SCN2B – Sodium channel regulatory subunit beta-2 in Homo sapiens

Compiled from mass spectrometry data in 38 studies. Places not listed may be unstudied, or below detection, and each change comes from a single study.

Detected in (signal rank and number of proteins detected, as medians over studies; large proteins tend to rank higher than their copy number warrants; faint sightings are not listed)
temporal cortex | no. 770 of 4800 (2 studies, 590 to 940)
prefrontal cortex | no. 1100 of 8500 (1 study)
entorhinal cortex | no. 1000 of 4800 (1 study)
CA1 region of hippocampus | no. 1200 of 5300 (1 study)
perirhinal cortex | no. 1400 of 4900 (1 study)
hippocampus | no. 1300 of 4100 (4 studies, 1100 to 2400)
parietal cortex | no. 1300 of 3700 (1 study)
substantia nigra | no. 1600 of 5000 (2 studies, 1300 to 1900)
cerebral cortex | no. 1600 of 5500 (5 studies, 450 to 2100)
brain | no. 1600 of 4700 (3 studies, 580 to 3500)
cerebrospinal fluid | no. 870 of 1300 (3 studies, 460 to 1000)
temporal lobe | no. 1500 of 3800 (1 study)
sensorimotor cortex | no. 1400 of 3200 (1 study)
middle temporal gyrus | no. 1500 of 3200 (1 study)
white matter | no. 1800 of 4700 (2 studies, 1600 to 1900)
occipital cortex | no. 1600 of 3800 (1 study)
cerebellum | no. 1600 of 3700 (5 studies, 710 to 2100)
olfactory bulb | no. 1700 of 3300 (1 study)
dentate gyrus | no. 2100 of 4900 (1 study)
frontal cortex | no. 2000 of 3900 (4 studies, 1100 to 3200)
premotor cortex | no. 2000 of 3700 (1 study)
brainstem | no. 2300 of 4000 (1 study)
retinal pigment epithelium | no. 3900 of 7100 (1 study)
hippocampal graft (Homo sapiens with Mus musculus) | no. 4500 of 7600 (1 study)
midbrain organoids | no. 4100 of 6300 (1 study)

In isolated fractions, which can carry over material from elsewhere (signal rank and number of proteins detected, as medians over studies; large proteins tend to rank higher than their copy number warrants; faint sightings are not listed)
hippocampus, RIPA buffer extract | no. 1000 of 4200 (1 study)
brain white matter, myelin | no. 1100 of 4600 (1 study)
cerebral cortex, synaptoneurosomes | no. 1300 of 5400 (1 study)

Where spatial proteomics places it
plasma membrane | U2OS cells, iNeurons

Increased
cortical organoids (BrainPhys medium) vs undifferentiated iPSCs, in 10-week cortical organoids differentiated from human induced pluripotent stem cells vs human induced pluripotent stem cells (UCLiOO017-A-1 line): quantified only in BrainPhys organoid (n=3)

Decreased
HSV-1 (MOI 1, 5 days) vs mock infection, in human iPSC-derived (KOLF2.1J) neurons differentiated for 21 days: 1.6x (n=3)
12 h after enzymatic dissociation vs undissociated monolayer, in human induced pluripotent stem cell-derived retinal pigment epithelium monolayers: 2.1x (n=3)
48 h after enzymatic dissociation vs undissociated monolayer, in human induced pluripotent stem cell-derived retinal pigment epithelium monolayers: 3.3x (n=3)

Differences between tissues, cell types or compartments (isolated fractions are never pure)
density fraction 4 (endo-lysosomal-enriched EVs) vs fraction 1 (plasma membrane-enriched EVs), in extracellular vesicles isolated by density gradient from postmortem brain tissue of individuals with Alzheimer's disease: 1.9x lower (n=8)
density fraction 8 vs fraction 1, in extracellular vesicles isolated by density gradient from postmortem brain tissue of individuals with Alzheimer's disease: 4x lower (n=5)
isolated cerebral vessels vs bulk cortical tissue, in cortical brain tissue of healthy adult humans: 10x lower (n=4)